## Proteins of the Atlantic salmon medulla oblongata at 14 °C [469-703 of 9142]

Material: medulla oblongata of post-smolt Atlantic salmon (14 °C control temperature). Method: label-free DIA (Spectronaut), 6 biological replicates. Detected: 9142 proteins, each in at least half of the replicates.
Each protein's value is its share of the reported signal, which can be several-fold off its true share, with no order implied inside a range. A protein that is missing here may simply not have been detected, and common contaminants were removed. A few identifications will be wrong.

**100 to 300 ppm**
symbol	accession	description
1433F	B5X330	14-3-3 protein eta
A9A1A	B5X2H6	4-trimethylaminobutyraldehyde dehydrogenase
AATM	B5X3Z1	Aspartate aminotransferase
abhd11	A0A1S3L3H5	Alpha/beta hydrolase domain-containing protein 11
acot7	A0A1S3MEZ9	Cytosolic acyl coenzyme A thioester hydrolase
add2	A0A1S3NPD4	Beta-adducin isoform X1
aifm1	A0A1S3LQT7	Apoptosis-inducing factor 1, mitochondrial isoform X1
alb1	P21848	Albumin 1
ALDH2	B5X2T3	Aldehyde dehydrogenase, mitochondrial
amph	A0A1S3LVI3	Amphiphysin isoform X1
ANXA5	B5XAE0	Annexin
apmap	B5X3B2	Adipocyte plasma membrane-associated protein
ARP5L	B5XE62	Actin-related protein 2/3 complex subunit 5
ARPC4	B5X7L8	Actin-related protein 2/3 complex subunit 4
atp1b3	A0A1S3QX67	Sodium/potassium-transporting ATPase subunit beta
atp6v0a1	A0A1S3NFH2	V-type proton ATPase subunit a
atp6v1d	B5DG61	V-type proton ATPase subunit D
brp44	B5DG58	Mitochondrial pyruvate carrier
CAHZ	B5X3I8	Carbonic anhydrase
CASQ1	B5X2S7	Calsequestrin
cf12	B5DGL1	Cofilin 2
ckb	A0A1S3R2S5	creatine kinase
cor1c	A0A1S3L0S7	Coronin
cp	A0A1S3KL83	Ceruloplasmin
CX6C2	B5X5C3	Cytochrome c oxidase subunit 6C
ddx39b	B5DFY0	RNA helicase
DHR12	B5XDY9	Dehydrogenase/reductase SDR family member 12
EFHD1	B9EMH9	EF-hand domain-containing protein 1
FPPS	B5X3Y4	Farnesyl pyrophosphate synthase
fsd1	A0A1S3T5Q0	Fibronectin type III and SPRY domain-containing protein 1 isoform X1
gad1	A0A1S3PM99	Glutamate decarboxylase 1
gad2	A0A1S3QAQ8	Glutamate decarboxylase 2
gars	A0A1S3NJP1	Glycine--tRNA ligase
GCDH	B5X3U9	Glutaryl-CoA dehydrogenase, mitochondrial
glrx	B5X3J5	Glutaredoxin-1 isoform X1
HEBP2	B5X719	Heme-binding protein 2
hprt1	B5DFU2	Hypoxanthine phosphoribosyltransferase
hsdl2	A0A1S3LUF9	Hydroxysteroid dehydrogenase-like protein 2 isoform X1
hsp10	A0A1S3NZM1	Heat shock protein 10 isoform X1
immt	A0A1S3SUZ0	MICOS complex subunit MIC60
INO1A	B5X3P3	inositol-3-phosphate synthase
IREB1	B5X348	Cytoplasmic aconitate hydratase
LOC100195912	A0A1S3KK57	Elongation factor 1-delta
LOC106560843	A0A1S3KLZ9	Guanine nucleotide-binding protein G(O) subunit alpha isoform X2
LOC106561094	A0A1S3KNF5	creatine kinase
LOC106562120	A0A1S3KUB2	Cytochrome c oxidase subunit 5A, mitochondrial
LOC106562310	A0A1S3KVA7	AP-2 complex subunit alpha
LOC106562710	A0A1S3KWX6	Very-long-chain 3-oxoacyl-CoA reductase-B-like
LOC106563153	A0A1S3KYV1	Calcium-transporting ATPase
LOC106563231	A0A1S3KZK5	Gelsolin
LOC106563285	A0A1S3KZT1	Ras-related protein Rab-14
LOC106563498	A0A1S3L238	Pyruvate carboxylase
LOC106565103	A0A1S3L8J7	Calcium-transporting ATPase
LOC106565619	A0A1S3LBR5	Cell division control protein 42 homolog
LOC106565997	A0A1S3LEH6	Guanine nucleotide-binding protein G(I)/G(S)/G(T) subunit beta-1-like
LOC106566274	A0A1S3LFA9	Synapsin-2-like
LOC106566372	A0A1S3LFS3	glutathione transferase
LOC106566777	A0A1S3LJE4	cAMP-dependent protein kinase type II-alpha regulatory subunit-like isoform X1
LOC106566800	A0A1S3LIM3	Microtubule-associated protein RP/EB family member 1-like
LOC106566841	A0A1S3LIJ4	Calcium-transporting ATPase
LOC106566972	A0A1S3LJY3	Keratin, type I cytoskeletal 18-like isoform X1
LOC106567056	A0A1S3LK75	Extended synaptotagmin-1-like isoform X1
LOC106567284	A0A1S3LLN0	Synaptotagmin
LOC106567295	A0A1S3LM47	Protein kinase C and casein kinase substrate in neurons protein 1-like
LOC106567879	A0A1S3LQE9	Guanine nucleotide-binding protein G(I)/G(S)/G(T) subunit beta-2-like
LOC106568660	A0A1S3LUH4	Prohibitin-2-like isoform X1
LOC106568867	A0A1S3LVT2	Protein phosphatase 1 regulatory subunit 7
LOC106568905	A0A1S3LW16	Glycogen debranching enzyme
LOC106569142	A0A1S3LXH9	oxoglutarate dehydrogenase (succinyl-transferring)
LOC106569146	A0A1S3LXJ4	cAMP-dependent protein kinase
LOC106569416	A0A1S3LZI5	dynamin GTPase
LOC106569503	A0A1S3LZN7	Anion exchange protein
LOC106569747	A0A1S3M0U0	Transcription factor BTF3
LOC106570083	A0A1S3M2U1	Heterogeneous nuclear ribonucleoprotein R-like isoform X2
LOC106571041	A0A1S3M845	Dihydrolipoyllysine-residue succinyltransferase component of 2-oxoglutarate dehydrogenase complex, mitochondrial
LOC106571672	A0A1S3MBA6	Eukaryotic translation initiation factor 2 subunit 1
LOC106572096	A0A1S3MDZ5	Peptidase inhibitor 16-like
LOC106572118	A0A1S3MEF0	NSFL1 cofactor p47
LOC106572585	A0A1S3MH19	Heterogeneous nuclear ribonucleoprotein A1-like isoform X1
LOC106572756	A0A1S3MHK7	Keratin, type I cytoskeletal 18
LOC106572961	A0A1S3MIW8	Ubiquitin-like modifier-activating enzyme 1
LOC106573305	A0A1S3MKT9	Ubiquitin-conjugating enzyme E2 N
LOC106573573	A0A1S3MLU9	Ras-related protein Rab-11B-like
LOC106574196	A0A1S3MRB1	Vesicle-associated membrane protein 1-like
LOC106574241	A0A1S3MRL7	Desmin-like
LOC106574311	A0A1S3MR49	Pyridoxal kinase
LOC106574468	A0A1S3MSS4	Propionyl-CoA carboxylase beta chain, mitochondrial-like
LOC106574851	A0A1S3MTD1	Microtubule-associated protein
LOC106575510	A0A1S3MWB6	Calcium-binding protein 39-like
LOC106575725	A0A1S3MXP5	NADH-ubiquinone oxidoreductase 75 kDa subunit, mitochondrial
LOC106576317	A0A1S3N085	Synaptotagmin
LOC106576319	A0A1S3N0F0	NADH-cytochrome b5 reductase
LOC106576428	A0A1S3N0S4	Guanine nucleotide-binding protein G(I) subunit alpha-1-like
LOC106577244	A0A1S3N5R0	Sidoreflexin
LOC106577423	A0A1S3N730	Dihydropyrimidinase-related protein 4-like
LOC106578380	A0A1S3NBW1	Phosphatidylinositol 5-phosphate 4-kinase type-2 alpha isoform X1
LOC106578694	B5DGT0	Myosin regulatory light chain 2, smooth muscle isoform
LOC106579096	A0A1S3NG55	26S protease regulatory subunit 8
LOC106579446	A0A1S3NHA0	H(+)-transporting two-sector ATPase
LOC106579880	A0A1S3NKA6	Dihydropyrimidinase-related protein 2-like
LOC106579976	A0A1S3NKY6	Golgi-associated plant pathogenesis-related protein 1-like isoform X1
LOC106580667	A0A1S3NPT9	Sodium/potassium-transporting ATPase subunit beta
LOC106580806	A0A1S3NRA1	Limbic system-associated membrane protein-like isoform X1
LOC106581053	A0A1S3NSP6	Protein NipSnap homolog 2-like
LOC106581699	A0A1S3NVZ4	Actin-related protein 3-like
LOC106582372	A0A1S3P043	Phosphoinositide phospholipase C
LOC106582677	A0A1S3P1P4	Electron transfer flavoprotein subunit beta
LOC106583055	A0A1S3P423	AMP deaminase
LOC106583398	A0A1S3P5W7	Uncharacterized protein LOC106583398 isoform X1
LOC106583606	A0A1S3P782	Keratin, type I cytoskeletal 18-like
LOC106584215	A0A1S3PAY5	Proteasome subunit beta
LOC106584406	A0A1S3PBY6	Guanine nucleotide-binding protein subunit alpha-11-like isoform X1
LOC106584498	A0A1S3PCG0	Transporter
LOC106584661	A0A1S3PDF4	Sorting and assembly machinery component 50 homolog A isoform X1
LOC106584895	A0A1S3PEG9	Histone H2A
LOC106584973	A0A1S3PEV0	AP complex subunit beta
LOC106585045	A0A1S3PF82	Uncharacterized protein
LOC106586223	A0A1S3PM33	Calcium-binding mitochondrial carrier protein Aralar1-like isoform X1
LOC106586693	A0A1S3PPW9	Tetraspanin
LOC106586750	A0A1S3PRC6	Malic enzyme
LOC106588090	A0A1S3PX71	Rho GDP-dissociation inhibitor 1-like
LOC106589173	A0A1S3Q3A6	40S ribosomal protein S15a
LOC106589258	A0A1S3Q4Y5	ATP-citrate synthase
LOC106589465	A0A1S3Q4P4	
LOC106590026	A0A1S3Q7V2	Ras-related protein Rab-18-like
LOC106590111	A0A1S3Q867	Disks large-associated protein 1-like isoform X1
LOC106590138	A0A1S3QA05	Tyrosine-protein kinase
LOC106590529	A0A1S3QB59	Lipocalin-like
LOC106590745	A0A1S3QD83	Mitochondrial glutamate carrier 1-like
LOC106591291	A0A1S3QDF5	Deoxynucleoside triphosphate triphosphohydrolase SAMHD1
LOC106592786	B5DGU8	26S proteasome non-ATPase regulatory subunit 13
LOC106593115	A0A1S3QIR1	Fascin-like
LOC106595495	A0A1S3QRL5	Complement C3
LOC106595599	A0A1S3QSS0	Proteasome subunit alpha type
LOC106595987	A0A1S3QRU8	V-type proton ATPase subunit H-like
LOC106596619	A0A1S3QTI0	Gamma-soluble NSF attachment protein-like
LOC106596732	A0A1S3QVM0	Band 4.1-like protein 3
LOC106597108	B5X5L1	Up-regulated during skeletal muscle growth protein 5-like
LOC106600434	A0A1S3R4H6	Ubiquitin carboxyl-terminal hydrolase
LOC106600551	A0A1S3R523	non-specific serine/threonine protein kinase
LOC106600714	A0A1S3R5W8	Mitogen-activated protein kinase
LOC106600872	A0A1S3R8K1	Microtubule-associated protein
LOC106600981	A0A1S3R945	LIM and SH3 domain protein 1
LOC106600993	A0A1S3R7F8	Synaptic vesicle membrane protein VAT-1 homolog
LOC106601350	A0A1S3R9E7	phenylalanine--tRNA ligase
LOC106601425	A0A1S3R9S3	Ras-related protein Rab-37-like isoform X1
LOC106601552	A0A1S3RAD6	Branched-chain-amino-acid aminotransferase
LOC106601733	A0A1S3RB15	Cytochrome b-c1 complex subunit 2, mitochondrial-like
LOC106601877	A0A1S3RDE3	Elongation factor Tu
LOC106601946	A0A1S3RBX9	Claudin
LOC106602380	A0A1S3RDL4	Neuronal membrane glycoprotein M6-a isoform X1
LOC106602580	A0A1S3RFW2	NADH dehydrogenase [ubiquinone] iron-sulfur protein 8, mitochondrial
LOC106603145	A0A1S3RI85	Peroxiredoxin-5
LOC106603161	A0A1S3RJC4	4F2 cell-surface antigen heavy chain-like
LOC106603358	A0A1S3RJI0	Tubulin polymerization-promoting protein family member 3-like
LOC106605320	A0A1S3RVG3	Brevican core protein-like isoform X1
LOC106605470	A0A1S3RWM3	Calbindin
LOC106605789	A0A1S3RY96	NADH dehydrogenase [ubiquinone] flavoprotein 1, mitochondrial
LOC106606543	C0HAZ4	Coagulation factor X-like
LOC106607249	A0A1S3S575	LIM and SH3 domain protein 1
LOC106607459	A0A1S3S6D6	Microtubule-associated protein
LOC106607775	A0A1S3S8C6	Gap junction protein
LOC106608059	A0A1S3SA45	Spectrin beta chain
LOC106608112	A0A1S3SAE4	Alpha-1-antitrypsin homolog
LOC106608136	A0A1S3SAI7	Heat shock protein HSP 90-alpha-like
LOC106608986	A0A1S3SEJ7	Protein NDRG2
LOC106609228	A0A1S3SFY5	Adenosylhomocysteinase
LOC106609239	A0A1S3SG06	Aldose reductase-like
LOC106609764	B9ELC3	Nucleosome assembly protein 1-like 1-A isoform X1
LOC106609905	A0A1S3SJA9	Calcium-transporting ATPase
LOC106609984	A0A1S3SJN6	Cytochrome b-c1 complex subunit 2, mitochondrial-like
LOC106610070	A0A1S3SK21	Parvalbumin
LOC106610326	A0A1S3SL75	Purine nucleoside phosphorylase
LOC106611283	A0A1S3SR36	Cysteine-rich protein 2-like
LOC106611464	A0A1S3SS37	Serine/arginine-rich splicing factor 5-like
LOC106611643	A0A1S3ST76	Annexin
LOC106611772	A0A1S3STX0	histidine--tRNA ligase
LOC106612186	A0A1S3SW89	Rho guanine nucleotide exchange factor 9
LOC106612603	A0A1S3SYH4	Alpha-actinin-4 isoform X1
LOC106612693	A0A1S3SZ18	Echinoderm microtubule-associated protein-like 2 isoform X1
LOC106612786	A0A1S3SZI4	Glyoxalase domain-containing protein 4-like
LOC106613741	B5DGP8	Cold-inducible RNA-binding protein B-like isoform X2
LOC106613934	A0A1S3T6P2	Methylcrotonoyl-CoA carboxylase subunit alpha, mitochondrial-like
mapk1	A0A1S3M6Y0	Mitogen-activated protein kinase
MCCC2	C0HAQ0	methylcrotonoyl-CoA carboxylase
NDUA8	B5XAG4	NADH dehydrogenase [ubiquinone] 1 alpha subcomplex subunit 8
NDUB6	B5X5L0	NADH dehydrogenase [ubiquinone] 1 beta subcomplex subunit 6
ndufb9	B5DFY3	NADH dehydrogenase [ubiquinone] 1 beta subcomplex subunit 9
ndufs2	A0A1S3SDB6	NADH dehydrogenase [ubiquinone] iron-sulfur protein 2, mitochondrial
ndufs4	A0A1S3M7E4	NADH dehydrogenase [ubiquinone] iron-sulfur protein 4, mitochondrial
NDUS7	B5X5Q7	NADH dehydrogenase [ubiquinone] iron-sulfur protein 7, mitochondrial
necp1	A0A1S3MVP5	Adaptin ear-binding coat-associated protein 1 isoform X1
p4hb	A0A1S3PX04	Protein disulfide-isomerase
pafah1b1-2	B5X3C4	Lissencephaly-1 homolog B
pdhx	A0A1S3MKP3	Dihydrolipoamide acetyltransferase component of pyruvate dehydrogenase complex
pithd1	A0A1S3PZD0	PITH domain-containing protein 1
PRAF3	B5X775	PRA1 family protein
PRDX3	B5XFI4	Thioredoxin-dependent peroxide reductase, mitochondrial
PRS10	B5X8M1	26S protease regulatory subunit S10B
prs6a	A0A1S3PSM1	26S protease regulatory subunit 6A isoform X1
PRS6B	B9EPF8	26S protease regulatory subunit 6B
PSA1	B5X959	Proteasome subunit alpha type
PSB6	B5X963	Proteasome subunit beta
PSDE	B5XAH1	26S proteasome non-ATPase regulatory subunit 14
psma1	B5DG53	Proteasome subunit alpha type
psmc1	A0A1S3SQE7	26S protease regulatory subunit 4
psmf1	B5DGA4	Proteasome inhibitor PI31 subunit
pura	A0A1S3SVX6	Transcriptional activator protein Pur-alpha
QCR10	B5XDW9	Cytochrome b-c1 complex subunit 10
RAC1	B5X1F7	Ras-related C3 botulinum toxin substrate 1
rala	A0A1S3QXD7	Ras-related protein Ral-A
rask	A0A1S3MLG4	GTPase KRas isoform X1
REEP5	B5X9E9	Receptor expression-enhancing protein
RHOC	B5X229	Rho-related GTP-binding protein RhoC
RLA0	B5XDP1	60S acidic ribosomal protein P0
rpl12	A0A1S3M4E5	60S ribosomal protein L12
rps16	B5DG73	40S ribosomal protein S16
RPS18	A7KIL2	40S ribosomal protein S18
rps25	B5DGJ2	40S ribosomal protein S25
sbp1	A0A1S3RZI7	Methanethiol oxidase
SC6A6	B5X0W1	Transporter
SCPDH	B5X147	Probable saccharopine dehydrogenase
SFRS3	B5XAU0	Serine/arginine-rich splicing factor 3-like
sfxn1	A0A1S3SWJ0	Sidoreflexin
shmt2	B5X423	Serine hydroxymethyltransferase
sptan1	A0A1S3M5F3	Spectrin alpha chain, non-erythrocytic 1 isoform X1
SSDH	B5X4J2	Succinate-semialdehyde dehydrogenase
STMN1	B5X953	Stathmin
SYAC	B5X2C6	Alanine--tRNA ligase
SYDC	B5X3A5	Aspartate--tRNA ligase, cytoplasmic
SYNC	B5X340	asparagine--tRNA ligase
TBA	B5X0S5	Tubulin alpha chain
THIC	B5X1M6	Acetyl-CoA acetyltransferase, cytosolic
tnr	A0A1S3R146	Tenascin-R isoform X1
yjefn3	A0A1S3T5B2	YjeF N-terminal domain-containing protein 3